S100a10 (Protein S100-A10), Rattus norvegicus

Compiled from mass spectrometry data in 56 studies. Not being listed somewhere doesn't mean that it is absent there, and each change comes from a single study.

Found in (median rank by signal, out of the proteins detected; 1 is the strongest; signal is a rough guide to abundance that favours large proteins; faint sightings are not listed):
• bone marrow mesenchymal stromal cells [no. 23 of 7300 (1 study)]
• glomerulus [no. 120 of 6200 (1 study)]
• PC12 cells [no. 100 of 3600 (1 study)]
• trigeminal ganglion [no. 140 of 4800 (1 study)]
• biotube graft [no. 180 of 1600 (1 study)]
• astrocytes [no. 230 of 2200 (2 studies, 91 to 360)]
• kidney tubules [no. 420 of 5900 (1 study)]
• lung [no. 420 of 5100 (3 studies, 120 to 670)]
• NR8383 cells [no. 410 of 3700 (2 studies, 380 to 450)]
• cardiac fibroblasts [no. 480 of 2800 (1 study)]
• C6 cells [no. 300 of 1100 (2 studies, 87 to 510)]
• heart ventricle [no. 470 of 2100 (1 study)]
• atrial cardiomyocytes [no. 750 of 4400 (1 study)]
• colon [no. 490 of 1800 (1 study)]
• heart left ventricle [no. 670 of 3400 (3 studies, 530 to 1400)]
• heart [no. 800 of 4100 (10 studies, middle half 730 to 1400)]
• ovary [no. 620 of 2400 (1 study)]
• right ventricle [no. 1000 of 5300 (1 study)]
• cochlea [no. 640 of 2000 (1 study)]
• kidney [no. 1000 of 5100 (5 studies, 560 to 2100)]
• NR8383 macrophages [no. 520 of 1300 (1 study)]
• cardiomyocytes [no. 1000 of 4000 (3 studies, 170 to 3100)]
• skeletal muscle [no. 870 of 2600 (2 studies, 800 to 940)]
• right atrium [no. 1300 of 5700 (1 study)]
• left atrium [no. 1300 of 5600 (1 study)]
• left ventricle [no. 1300 of 5400 (1 study)]
• spinal cord [no. 1300 of 5500 (4 studies, 620 to 2400)]
• spleen [no. 930 of 2600 (1 study)]
• thymus [no. 1300 of 3800 (1 study)]
• primary hepatocytes [no. 990 of 2200 (1 study)]
• RCS cells [no. 1200 of 3400 (1 study)]
• testis [no. 1600 of 3100 (3 studies, 1400 to 3900)]
• cardiomyocyte-neuron co-culture [no. 1500 of 2500 (1 study)]
• submandibular gland [no. 2100 of 4700 (1 study)]
• hippocampus [no. 3700 of 8500 (2 studies, 2100 to 5400)]
• cultured neuronal cells [no. 3600 of 6300 (1 study)]
• neurointermediate lobe of pituitary [no. 4200 of 7400 (2 studies, 3700 to 4700)]

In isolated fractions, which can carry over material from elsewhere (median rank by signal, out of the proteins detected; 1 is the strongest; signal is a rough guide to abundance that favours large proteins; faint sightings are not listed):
• NR8383 cells, culture medium [no. 210 of 780 (1 study)]
• cardiomyocytes, membranes and myofilaments [no. 370 of 1500 (1 study)]

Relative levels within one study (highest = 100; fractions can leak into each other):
• lung 100, skeletal muscle 46, heart 43, spleen 30, down to testis 17
• lung 100, skeletal muscle 61, kidney 23, testis 8
• tumor cell spheroids 100, angiotumoroids 82, microvascular fragment spheroids 32

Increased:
• angiotumoroids of primary rat breast tumor cells co-cultured with adipose-derived microvascular fragments in low-attachment culture vs spheroids of rat adipose-derived microvascular fragments grown in low-attachment culture | angiotumoroid (tumor cells plus microvascular fragments) vs microvascular fragment spheroid | 2.5-fold (n=4)
• hippocampus of 8.5-month-old male rats | NHE6 knockout vs wild type | 3.7-fold (n=7)
• neonatal rat ventricular myocytes in culture | Tbx18 transduction vs GFP transduction | 2.1-fold (n=5)

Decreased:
• rat INS-1E insulinoma cells | thapsigargin 200 nM (4 h) vs untreated | 3.8-fold (n=2)
• rat INS-1E insulinoma cells | thapsigargin 200 nM (16 h) vs untreated | 6-fold (n=2)
• rat INS-1E insulinoma cells | thapsigargin 200 nM (24 h) vs untreated | 5-fold (n=2)
• primary cells from DMBA-induced mammary tumours of female Wistar rats, expanded in culture | 3D spheroid culture vs 2D monolayer culture | 1.7-fold (n=5)

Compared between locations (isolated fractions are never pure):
• Rattus norvegicus | cardiac fibroblasts vs cardiomyocytes | 2.9-fold higher (n=3)
• femoral bone tissue of rats | defect callus with scaffold vs contralateral bone, non-diabetic rats, 21 days | 1.9-fold higher (n=4)
• femoral bone tissue of rats | defect callus with scaffold vs contralateral bone, diabetic rats, 21 days | 2-fold higher (n=4)
• Rattus norvegicus | kidney vs lung | 3.2-fold lower (n=8, technical repeats)
• Rattus norvegicus | kidney vs liver | 3.3-fold higher (n=3)
• Rattus norvegicus | tubules vs glomeruli, after ex vivo perifusion | 2.9-fold lower (n=3)
• Rattus norvegicus | lung vs kidney | 4-fold higher (n=4)
• Rattus norvegicus | leg muscle vs kidney | 2.8-fold higher (n=4)
• Rattus norvegicus | testis vs kidney | 2.6-fold lower (n=4)